== Protein abundance in untreated human MNT-1 melanoma cells [1-379 of 7972] ==

MNT-1 is a human melanoma cell line that is heavily pigmented and is widely used as a model of melanogenesis and melanosome biology. These are whole-cell lysates of untreated MNT-1 cells, profiled by label-free data-independent acquisition mass spectrometry.

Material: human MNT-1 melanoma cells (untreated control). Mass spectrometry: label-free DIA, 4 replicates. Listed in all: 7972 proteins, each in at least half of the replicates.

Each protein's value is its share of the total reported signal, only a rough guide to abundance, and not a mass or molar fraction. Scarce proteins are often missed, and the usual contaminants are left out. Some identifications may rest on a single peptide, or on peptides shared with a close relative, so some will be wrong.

ACTG1 (Actin, cytoplasmic 2): 35000 ppm; H2BC12/H2BC12L/H2BC5/… (Histone H2B type 1-K): 21000 ppm; GAPDH (Glyceraldehyde-3-phosphate dehydrogenase): 20000 ppm; H2AC21 (Histone H2A type 2-B): 18000 ppm; H4C1 (Histone H4): 15000 ppm; H2AZ1/H2AZ2 (Histone H2A.Z): 11000 ppm; TUBA1A (Tubulin alpha-1A chain): 10000 ppm; VIM (Vimentin): 9900 ppm; H2AC20/H2AC18 (Histone H2A type 2-C): 7900 ppm; PPIA (Peptidyl-prolyl cis-trans isomerase A): 6700 ppm; YWHAE (14-3-3 protein epsilon): 6700 ppm; HSP90AB1 (Heat shock protein HSP 90-beta): 6200 ppm; LDHB (L-lactate dehydrogenase B chain): 6100 ppm; TUBB3 (Tubulin beta-3 chain): 6000 ppm; HSPE1 (10 kDa heat shock protein, mitochondrial): 5700 ppm; EEF1A1/EEF1A1P5 (Elongation factor 1-alpha 1): 5700 ppm; TUBB4B (Tubulin beta-4B chain): 5500 ppm; TUBB (Tubulin beta chain): 5500 ppm; HSPA8 (Heat shock cognate 71 kDa protein): 4900 ppm; RPS27A (Ubiquitin-ribosomal protein eS31 fusion protein): 4400 ppm.
CFL1 (Cofilin-1): 4400 ppm; IDH1 (Isocitrate dehydrogenase [NADP] cytoplasmic): 4300 ppm; HSPA5 (Endoplasmic reticulum chaperone BiP): 4300 ppm; SLC25A5 (ADP/ATP translocase 2): 4200 ppm; CAPG (Macrophage-capping protein): 4200 ppm; NQO1 (NAD(P)H dehydrogenase [quinone] 1): 4000 ppm; TPI1 (Triosephosphate isomerase): 4000 ppm; PKM (Pyruvate kinase PKM): 4000 ppm; ALDOA (Fructose-bisphosphate aldolase A): 3800 ppm; MIF (Macrophage migration inhibitory factor): 3800 ppm; NME2 (Nucleoside diphosphate kinase B): 3700 ppm; ENO1 (Alpha-enolase): 3600 ppm; GSTP1 (Glutathione S-transferase P): 3500 ppm; ANXA5 (Annexin A5): 3400 ppm; TUBA4A (Tubulin alpha-4A chain): 3300 ppm; HSPD1 (60 kDa heat shock protein, mitochondrial): 3300 ppm; PRDX1 (Peroxiredoxin-1): 3200 ppm; CTSD (Cathepsin D): 3100 ppm; VAT1 (Synaptic vesicle membrane protein VAT-1 homolog): 3000 ppm; MDH1 (Malate dehydrogenase, cytoplasmic): 2800 ppm.
PGK1 (Phosphoglycerate kinase 1): 2700 ppm; PEBP1 (Phosphatidylethanolamine-binding protein 1): 2700 ppm; HSP90AA1 (Heat shock protein HSP 90-alpha): 2700 ppm; TXN (Thioredoxin): 2600 ppm; RAB35 (Ras-related protein Rab-35): 2600 ppm; GPI (Glucose-6-phosphate isomerase): 2600 ppm; TYRP1 (5,6-dihydroxyindole-2-carboxylic acid oxidase): 2500 ppm; CALU (Calumenin): 2500 ppm; CANX (Calnexin): 2500 ppm; TPM3 (Tropomyosin alpha-3 chain): 2500 ppm; EEF2 (Elongation factor 2): 2500 ppm; PFN1 (Profilin-1): 2500 ppm; ACTA1 (Actin, alpha skeletal muscle): 2500 ppm; HNRNPA2B1 (Heterogeneous nuclear ribonucleoproteins A2/B1): 2400 ppm; ATP5F1A (ATP synthase F(1) complex subunit alpha, mitochondrial): 2400 ppm; PMEL (Melanocyte protein PMEL): 2400 ppm; NPM1 (Nucleophosmin): 2300 ppm; ATP5F1B (ATP synthase F(1) complex subunit beta, mitochondrial): 2200 ppm; LDHA (L-lactate dehydrogenase A chain): 2100 ppm; CD63 (CD63 antigen): 2100 ppm.
PSAP (Prosaposin): 2100 ppm; RPS6 (Small ribosomal subunit protein eS6): 2100 ppm; PRDX6 (Peroxiredoxin-6): 2000 ppm; SLC25A3 (Solute carrier family 25 member 3): 2000 ppm; GSTO1 (Glutathione S-transferase omega-1): 2000 ppm; MDH2 (Malate dehydrogenase, mitochondrial): 2000 ppm; CDK2 (Cyclin-dependent kinase 2): 2000 ppm; NCL (Nucleolin): 2000 ppm; HNRNPA1 (Heterogeneous nuclear ribonucleoprotein A1): 1900 ppm; EEF1G (Elongation factor 1-gamma): 1900 ppm; HSP90B1 (Endoplasmin): 1900 ppm; FLNA (Filamin-A): 1800 ppm; RPLP1 (Large ribosomal subunit protein P1): 1800 ppm; PPIB (Peptidyl-prolyl cis-trans isomerase B): 1700 ppm; H3C1/H3-3A/H3-4/… (Histone H3.1): 1700 ppm; RPL4 (Large ribosomal subunit protein uL4): 1700 ppm; TKT (Transketolase): 1700 ppm; ARF1 (ADP-ribosylation factor 1): 1700 ppm; RPLP2 (Large ribosomal subunit protein P2): 1700 ppm; S100A11 (Protein S100-A11): 1600 ppm.
RPL6 (Large ribosomal subunit protein eL6): 1600 ppm; FDPS (Farnesyl pyrophosphate synthase): 1600 ppm; VDAC3 (Non-selective voltage-gated ion channel VDAC3): 1600 ppm; RAB7A (Ras-related protein Rab-7a): 1600 ppm; EEF1B2 (Elongation factor 1-beta): 1600 ppm; YWHAB (14-3-3 protein beta/alpha): 1600 ppm; H2BC11/H2BC17/H2BC3/… (Histone H2B type 1-J): 1600 ppm; SOD1 (Superoxide dismutase [Cu-Zn]): 1500 ppm; VDAC2 (Non-selective voltage-gated ion channel VDAC2): 1500 ppm; RPL7 (Large ribosomal subunit protein uL30): 1500 ppm; RPS3 (Small ribosomal subunit protein uS3): 1500 ppm; CAP1 (Adenylyl cyclase-associated protein 1): 1500 ppm; EIF4A1 (Eukaryotic initiation factor 4A-I): 1500 ppm; H1-4 (Histone H1.4): 1500 ppm; RPS4X (Small ribosomal subunit protein eS4, X isoform): 1500 ppm; VDAC1 (Non-selective voltage-gated ion channel VDAC1): 1400 ppm; RAB15 (Ras-related protein Rab-15): 1400 ppm; MSN (Moesin): 1400 ppm; GDI2 (Rab GDP dissociation inhibitor beta): 1400 ppm; HNRNPK (Heterogeneous nuclear ribonucleoprotein K): 1400 ppm.
ERP29 (Endoplasmic reticulum resident protein 29): 1400 ppm; TALDO1 (Transaldolase): 1400 ppm; PCBP1 (Poly(rC)-binding protein 1): 1400 ppm; RPL31 (Large ribosomal subunit protein eL31): 1400 ppm; HNRNPAB (Heterogeneous nuclear ribonucleoprotein A/B): 1400 ppm; PHB1 (Prohibitin 1): 1400 ppm; RPL22 (Large ribosomal subunit protein eL22): 1300 ppm; SFN (14-3-3 protein sigma): 1300 ppm; RAB1B (Ras-related protein Rab-1B): 1300 ppm; RPSA (Small ribosomal subunit protein uS2): 1300 ppm; RAB27A (Ras-related protein Rab-27A): 1300 ppm; YWHAZ (14-3-3 protein zeta/delta): 1300 ppm; CTSB (Cathepsin B): 1300 ppm; ARF4 (ADP-ribosylation factor 4): 1300 ppm; CALM1/CALM2/CALM3 (Calmodulin-1): 1300 ppm; NAP1L1 (Nucleosome assembly protein 1-like 1): 1300 ppm; ARHGDIA (Rho GDP-dissociation inhibitor 1): 1300 ppm; RPL12 (Large ribosomal subunit protein uL11): 1300 ppm; RPL11 (Large ribosomal subunit protein uL5): 1200 ppm; RPL9 (Large ribosomal subunit protein uL6): 1200 ppm.
RPL3 (Large ribosomal subunit protein uL3): 1200 ppm; TFRC (Transferrin receptor protein 1): 1200 ppm; RPLP0 (Large ribosomal subunit protein uL10): 1200 ppm; HSPA9 (Stress-70 protein, mitochondrial): 1200 ppm; RPL7A (Large ribosomal subunit protein eL8): 1200 ppm; CSTB (Cystatin-B): 1200 ppm; RPS13 (Small ribosomal subunit protein uS15): 1200 ppm; RPS28 (Small ribosomal subunit protein eS28): 1200 ppm; EIF5A (Eukaryotic translation initiation factor 5A-1): 1200 ppm; LGALS3 (Galectin-3): 1100 ppm; CCT8 (T-complex protein 1 subunit theta): 1100 ppm; RPS2 (Small ribosomal subunit protein uS5): 1100 ppm; RPL13 (Large ribosomal subunit protein eL13): 1100 ppm; RPL10A (Large ribosomal subunit protein uL1): 1100 ppm; CLTC (Clathrin heavy chain 1): 1100 ppm; RPS18 (Small ribosomal subunit protein uS13): 1100 ppm; RPS9 (Small ribosomal subunit protein uS4): 1100 ppm; DBI (Acyl-CoA-binding protein): 1100 ppm; RPS14 (Small ribosomal subunit protein uS11): 1100 ppm; RPS19 (Small ribosomal subunit protein eS19): 1100 ppm.
CTNNB1 (Catenin beta-1): 1100 ppm; STIP1 (Stress-induced-phosphoprotein 1): 1100 ppm; RPS16 (Small ribosomal subunit protein uS9): 1100 ppm; RHOA (Transforming protein RhoA): 1100 ppm; RPL13A (Large ribosomal subunit protein uL13): 1100 ppm; HNRNPC (Heterogeneous nuclear ribonucleoproteins C1/C2): 1000 ppm; PCBP2 (Poly(rC)-binding protein 2): 1000 ppm; RPS15A (Small ribosomal subunit protein uS8): 1000 ppm; RPS3A (Small ribosomal subunit protein eS1): 1000 ppm; HSPA1A/HSPA1B (Heat shock 70 kDa protein 1A): 1000 ppm; RAB32 (Ras-related protein Rab-32): 1000 ppm; HNRNPU (Heterogeneous nuclear ribonucleoprotein U): 1000 ppm; GOT2 (Aspartate aminotransferase, mitochondrial): 1000 ppm; EIF4H (Eukaryotic translation initiation factor 4H): 1000 ppm; P4HB (Protein disulfide-isomerase): 1000 ppm; RACK1 (Small ribosomal subunit protein RACK1): 1000 ppm; TUFM (Elongation factor Tu, mitochondrial): 1000 ppm; RBBP7 (Histone-binding protein RBBP7): 1000 ppm; PRDX5 (Peroxiredoxin-5, mitochondrial): 990 ppm; RAB5C (Ras-related protein Rab-5C): 980 ppm.
SFPQ (Splicing factor, proline- and glutamine-rich): 970 ppm; PDIA3 (Protein disulfide-isomerase A3): 970 ppm; PCNA (Proliferating cell nuclear antigen): 960 ppm; DDX17 (Probable ATP-dependent RNA helicase DDX17): 960 ppm; UBE2N (Ubiquitin-conjugating enzyme E2 N): 960 ppm; RPS25 (Small ribosomal subunit protein eS25): 940 ppm; COX4I1 (Cytochrome c oxidase subunit 4 isoform 1, mitochondrial): 940 ppm; ST13 (Hsc70-interacting protein): 940 ppm; RPS12 (Small ribosomal subunit protein eS12): 940 ppm; RAN (GTP-binding nuclear protein Ran): 930 ppm; LRRC59 (Leucine-rich repeat-containing protein 59): 930 ppm; LAMP2 (Lysosome-associated membrane glycoprotein 2): 920 ppm; RPL10 (Large ribosomal subunit protein uL16): 920 ppm; ATP5MG (ATP synthase F(0) complex subunit g, mitochondrial): 920 ppm; DDX39B (Spliceosome RNA helicase DDX39B): 910 ppm; CLIC1 (Chloride intracellular channel protein 1): 900 ppm; SLC25A4 (ADP/ATP translocase 1): 890 ppm; SLC3A2 (Amino acid transporter heavy chain SLC3A2): 890 ppm; RPL23 (Large ribosomal subunit protein uL14): 890 ppm; HNRNPDL (Heterogeneous nuclear ribonucleoprotein D-like): 880 ppm.
ARPC4 (Actin-related protein 2/3 complex subunit 4): 880 ppm; ILF2 (Interleukin enhancer-binding factor 2): 880 ppm; VCP (Transitional endoplasmic reticulum ATPase): 880 ppm; HNRNPA3 (Heterogeneous nuclear ribonucleoprotein A3): 880 ppm; MYL6 (Myosin light polypeptide 6): 870 ppm; CALR (Calreticulin): 870 ppm; RPS11 (Small ribosomal subunit protein uS17): 860 ppm; SRSF3 (Serine/arginine-rich splicing factor 3): 850 ppm; PABPC1 (Polyadenylate-binding protein 1): 850 ppm; HINT1 (Adenosine 5'-monophosphoramidase HINT1): 850 ppm; FKBP1A (Peptidyl-prolyl cis-trans isomerase FKBP1A): 840 ppm; RPL35A (Large ribosomal subunit protein eL33): 840 ppm; LMNA (Prelamin-A/C): 840 ppm; GNA13 (Guanine nucleotide-binding protein subunit alpha-13): 840 ppm; HSPB1 (Heat shock protein beta-1): 840 ppm; TAGLN2 (Transgelin-2): 830 ppm; XRCC6 (X-ray repair cross-complementing protein 6): 830 ppm; RPS8 (Small ribosomal subunit protein eS8): 830 ppm; CS (Citrate synthase, mitochondrial): 820 ppm; GNG12 (Guanine nucleotide-binding protein G(I)/G(S)/G(O) subunit gamma-12): 810 ppm.
YBX1 (Y-box-binding protein 1): 810 ppm; WDR1 (WD repeat-containing protein 1): 800 ppm; UBA1 (Ubiquitin-like modifier-activating enzyme 1): 800 ppm; SET (Protein SET): 800 ppm; AHCY (Adenosylhomocysteinase): 790 ppm; COX5A (Cytochrome c oxidase subunit 5A, mitochondrial): 790 ppm; PA2G4 (Proliferation-associated protein 2G4): 790 ppm; RPL30 (Large ribosomal subunit protein eL30): 790 ppm; RPS7 (Small ribosomal subunit protein eS7): 780 ppm; RPS21 (Small ribosomal subunit protein eS21): 780 ppm; NAMPT (Nicotinamide phosphoribosyltransferase): 770 ppm; SLC25A6 (ADP/ATP translocase 3): 770 ppm; KPNB1 (Importin subunit beta-1): 770 ppm; YWHAG (14-3-3 protein gamma): 770 ppm; CYCS (Cytochrome c): 770 ppm; ATP1A1 (Sodium/potassium-transporting ATPase subunit alpha-1): 770 ppm; SND1 (Staphylococcal nuclease domain-containing protein 1): 770 ppm; SAR1A (Small COPII coat GTPase SAR1A): 760 ppm; NANS (N-acetylneuraminate-9-phosphate synthase): 760 ppm; PGAM1 (Phosphoglycerate mutase 1): 760 ppm.
UBE2V1 (Ubiquitin-conjugating enzyme E2 variant 1): 750 ppm; HNRNPF (Heterogeneous nuclear ribonucleoprotein F): 750 ppm; ZNF324/ZNF324B (Zinc finger protein 324A): 750 ppm; HNRNPM (Heterogeneous nuclear ribonucleoprotein M): 750 ppm; RPS10 (Small ribosomal subunit protein eS10): 750 ppm; NONO (Non-POU domain-containing octamer-binding protein): 740 ppm; PARK7 (Parkinson disease protein 7): 740 ppm; CCT3 (T-complex protein 1 subunit gamma): 740 ppm; CYB5R3 (NADH-cytochrome b5 reductase 3): 740 ppm; FEN1 (Flap endonuclease 1): 740 ppm; AKR1B1 (Aldo-keto reductase family 1 member B1): 720 ppm; RPL19 (Large ribosomal subunit protein eL19): 720 ppm; HMGCS1 (Hydroxymethylglutaryl-CoA synthase, cytoplasmic): 710 ppm; PTGES3 (Prostaglandin E synthase 3): 710 ppm; PHGDH (D-3-phosphoglycerate dehydrogenase): 710 ppm; HADHB (Trifunctional enzyme subunit beta, mitochondrial): 700 ppm; ASAH1 (Acid ceramidase): 700 ppm; CCT6A (T-complex protein 1 subunit zeta): 700 ppm; DDT (D-dopachrome decarboxylase): 700 ppm; PRKCSH (Glucosidase 2 subunit beta): 700 ppm.
RPL5 (Large ribosomal subunit protein uL18): 690 ppm; CCT4 (T-complex protein 1 subunit delta): 690 ppm; SRSF6 (Serine/arginine-rich splicing factor 6): 690 ppm; HMGB1 (High mobility group protein B1): 680 ppm; ACAT2 (Acetyl-CoA acetyltransferase, cytosolic): 680 ppm; RPL26 (Large ribosomal subunit protein uL24): 680 ppm; RPS20 (Small ribosomal subunit protein uS10): 680 ppm; COX5B (Cytochrome c oxidase subunit 5B, mitochondrial): 680 ppm; RPS5 (Small ribosomal subunit protein uS7): 680 ppm; HLA-A (HLA class I histocompatibility antigen, A alpha chain): 670 ppm; MTPN (Myotrophin): 670 ppm; PSMA1 (Proteasome subunit alpha type-1): 660 ppm; PDIA6 (Protein disulfide-isomerase A6): 660 ppm; HSPA4 (Heat shock 70 kDa protein 4): 660 ppm; HNRNPH2 (Heterogeneous nuclear ribonucleoprotein H2): 650 ppm; KHDRBS1 (KH domain-containing, RNA-binding, signal transduction-associated protein 1): 650 ppm; CSE1L (Exportin-2): 650 ppm; NME1 (Nucleoside diphosphate kinase A): 650 ppm; RNH1 (Ribonuclease inhibitor): 650 ppm; RPL27 (Large ribosomal subunit protein eL27): 650 ppm.
PHB2 (Prohibitin-2): 640 ppm; ISOC1 (Isochorismatase domain-containing protein 1): 640 ppm; C1QBP (Complement component 1 Q subcomponent-binding protein, mitochondrial): 640 ppm; CTTN (Src substrate cortactin): 630 ppm; COMMD9 (COMM domain-containing protein 9): 630 ppm; OAT (Ornithine aminotransferase, mitochondrial): 630 ppm; SDCBP (Syntenin-1): 630 ppm; RAB11B (Ras-related protein Rab-11B): 630 ppm; MTMR14 (Phosphatidylinositol-3,5-bisphosphate 3-phosphatase MTMR14): 620 ppm; TUBB2B (Tubulin beta-2B chain): 620 ppm; GLO1 (Lactoylglutathione lyase): 620 ppm; FUS (RNA-binding protein FUS): 620 ppm; RPS17 (Small ribosomal subunit protein eS17): 620 ppm; SRSF2 (Serine/arginine-rich splicing factor 2): 620 ppm; MT-CO2 (Cytochrome c oxidase subunit 2): 610 ppm; DSTN (Destrin): 610 ppm; NAP1L4 (Nucleosome assembly protein 1-like 4): 610 ppm; VAPA (Vesicle-associated membrane protein-associated protein A): 600 ppm; RALY (RNA-binding protein Raly): 600 ppm; HADHA (Trifunctional enzyme subunit alpha, mitochondrial): 600 ppm.
RAC1 (Ras-related C3 botulinum toxin substrate 1): 600 ppm; RANBP1 (Ran-specific GTPase-activating protein): 600 ppm; PSMA7 (Proteasome subunit alpha type-7): 600 ppm; RPL17 (Large ribosomal subunit protein uL22): 600 ppm; DHX9 (ATP-dependent RNA helicase A): 600 ppm; ANP32A (Acidic leucine-rich nuclear phosphoprotein 32 family member A): 600 ppm; EEF1D (Elongation factor 1-delta): 600 ppm; CCT2 (T-complex protein 1 subunit beta): 590 ppm; TMEM163 (Transmembrane protein 163): 580 ppm; MATR3 (Matrin-3): 570 ppm; UQCRFS1 (Cytochrome b-c1 complex subunit Rieske, mitochondrial): 570 ppm; YWHAQ (14-3-3 protein theta): 560 ppm; ATP5F1C (ATP synthase F(1) complex subunit gamma, mitochondrial): 560 ppm; PRXL2A (Peroxiredoxin-like 2A): 560 ppm; RAB38 (Ras-related protein Rab-38): 560 ppm; DARS1 (Aspartate--tRNA ligase, cytoplasmic): 560 ppm; FASN (Fatty acid synthase): 560 ppm; SHMT2 (Serine hydroxymethyltransferase, mitochondrial): 560 ppm; ARPC3 (Actin-related protein 2/3 complex subunit 3): 550 ppm; MYH9 (Myosin-9): 550 ppm.
TRIM28 (Transcription intermediary factor 1-beta): 550 ppm; TUBB6 (Tubulin beta-6 chain): 550 ppm; CNP (2',3'-cyclic-nucleotide 3'-phosphodiesterase): 550 ppm; HNRNPH1 (Heterogeneous nuclear ribonucleoprotein H): 540 ppm; TRAP1 (Heat shock protein 75 kDa, mitochondrial): 540 ppm; SUMO2 (Small ubiquitin-related modifier 2): 540 ppm; MYL12B/MYL12A (Myosin regulatory light chain 12B): 540 ppm; XRCC5 (X-ray repair cross-complementing protein 5): 540 ppm; PLS3 (Plastin-3): 540 ppm; MACROH2A1 (Core histone macro-H2A.1): 540 ppm; PSAT1 (Phosphoserine aminotransferase): 540 ppm; NACA (Nascent polypeptide-associated complex subunit alpha, muscle-specific form): 540 ppm; HNRNPR (Heterogeneous nuclear ribonucleoprotein R): 530 ppm; BANF1 (Barrier-to-autointegration factor): 530 ppm; ANXA2 (Annexin A2): 530 ppm; GSTK1 (Glutathione S-transferase kappa 1): 530 ppm; RAP1B (Ras-related protein Rap-1b): 530 ppm; RPL34 (Large ribosomal subunit protein eL34): 530 ppm; SSBP1 (Single-stranded DNA-binding protein, mitochondrial): 530 ppm; SNRPD3 (Small nuclear ribonucleoprotein Sm D3): 520 ppm.
RPN1 (Dolichyl-diphosphooligosaccharide--protein glycosyltransferase subunit 1): 520 ppm; TMEM109 (Voltage-gated monoatomic cation channel TMEM109): 520 ppm; SUB1 (Activated RNA polymerase II transcriptional coactivator p15): 520 ppm; ACTN4 (Alpha-actinin-4): 510 ppm; ACSL3 (Fatty acid CoA ligase Acsl3): 510 ppm; PIR (Pirin): 510 ppm; LRPPRC (Leucine-rich PPR motif-containing protein, mitochondrial): 510 ppm; CAPZA2 (F-actin-capping protein subunit alpha-2): 500 ppm; HNRNPL (Heterogeneous nuclear ribonucleoprotein L): 500 ppm; GSR (Glutathione reductase, mitochondrial): 500 ppm; CCT5 (T-complex protein 1 subunit epsilon): 500 ppm; MLANA (Melanoma antigen recognized by T-cells 1): 500 ppm; BCAP31 (B-cell receptor-associated protein 31): 500 ppm; ELOB (Elongin-B): 500 ppm; CCT7 (T-complex protein 1 subunit eta): 490 ppm; KHSRP (Far upstream element-binding protein 2): 490 ppm; TXNRD1 (Thioredoxin reductase 1, cytoplasmic): 490 ppm; CAPZB (F-actin-capping protein subunit beta): 490 ppm; HSPH1 (Heat shock protein 105 kDa): 490 ppm; YWHAH (14-3-3 protein eta): 490 ppm.
CPNE1 (Copine-1): 490 ppm; MARCKS (Myristoylated alanine-rich C-kinase substrate): 490 ppm; SLC7A5 (Large neutral amino acids transporter small subunit 1): 480 ppm; PABPC4 (Polyadenylate-binding protein 4): 480 ppm; RPL38 (Large ribosomal subunit protein eL38): 480 ppm; SRSF1 (Serine/arginine-rich splicing factor 1): 480 ppm; CDK1 (Cyclin-dependent kinase 1): 480 ppm; ACTR2 (Actin-related protein 2): 480 ppm; RPS27 (Small ribosomal subunit protein eS27): 480 ppm; BTD (Biotinidase): 480 ppm; SLC1A4 (Neutral amino acid transporter A): 480 ppm; IMMT (MICOS complex subunit MIC60): 470 ppm; RPL8 (Large ribosomal subunit protein uL2): 470 ppm; APRT (Adenine phosphoribosyltransferase): 470 ppm; STXBP1 (Syntaxin-binding protein 1): 460 ppm; GPNMB (Transmembrane glycoprotein NMB): 460 ppm; SRSF7 (Serine/arginine-rich splicing factor 7): 460 ppm; ATP5PO (ATP synthase peripheral stalk subunit OSCP, mitochondrial): 460 ppm; RPL18A (Large ribosomal subunit protein eL20): 460 ppm; TPT1 (Translationally-controlled tumor protein): 460 ppm.
AK2 (Adenylate kinase 2, mitochondrial): 450 ppm; PPIF (Peptidyl-prolyl cis-trans isomerase F, mitochondrial): 450 ppm; G3BP1 (Ras GTPase-activating protein-binding protein 1): 450 ppm; ALDOC (Fructose-bisphosphate aldolase C): 450 ppm; CBR1 (Carbonyl reductase [NADPH] 1): 450 ppm; EIF1 (Eukaryotic translation initiation factor 1): 440 ppm; UBE2L3 (Ubiquitin-conjugating enzyme E2 L3): 440 ppm; SSR4 (Translocon-associated protein subunit delta): 440 ppm; PPP2CA (Serine/threonine-protein phosphatase 2A catalytic subunit alpha isoform): 440 ppm; TMEM97 (Sigma intracellular receptor 2): 440 ppm; IDH3A (Isocitrate dehydrogenase [NAD] subunit alpha, mitochondrial): 440 ppm; VPS26A (Vacuolar protein sorting-associated protein 26A): 440 ppm; CHMP1B (Charged multivesicular body protein 1b): 440 ppm; M6PR (Cation-dependent mannose-6-phosphate receptor): 440 ppm; EIF4B (Eukaryotic translation initiation factor 4B): 440 ppm; NDUFB10 (NADH dehydrogenase [ubiquinone] 1 beta subcomplex subunit 10): 440 ppm; FKBP4 (Peptidyl-prolyl cis-trans isomerase FKBP4): 440 ppm; ATOX1 (Copper transport protein ATOX1): 430 ppm; NSDHL (Sterol-4-alpha-carboxylate 3-dehydrogenase, decarboxylating): 430 ppm.

The top of the list is the usual core of a cultured-cell proteome: actin, histones, tubulins, glycolytic enzymes and chaperones. The melanosomal enzyme TYRP1 ranks among the most abundant proteins, as expected for a pigmented melanocytic line. Neuronal beta-3 tubulin (TUBB3) and vimentin are also prominent; both are commonly expressed in melanoma cells.